**Mus musculus Cst8 (Cystatin-8)**

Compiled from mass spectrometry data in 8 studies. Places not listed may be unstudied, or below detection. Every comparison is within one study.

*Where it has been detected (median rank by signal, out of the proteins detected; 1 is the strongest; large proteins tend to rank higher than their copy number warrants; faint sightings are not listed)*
* testis; no. 2100 of 5500 (4 studies, 740 to 2500)
* sperm; no. 2100 of 4600 (2 studies, 1700 to 2500)
* round spermatids; no. 2400 of 5200 (1 study)

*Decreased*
* Mov10l1 conditional knockout vs littermate control [testes of adult mice]: quantified only in Control (n=5)
* NHWD870 (4 mg/kg, 3 weeks) vs untreated [testis of six-week-old male C57 mice]: 2× (n=3)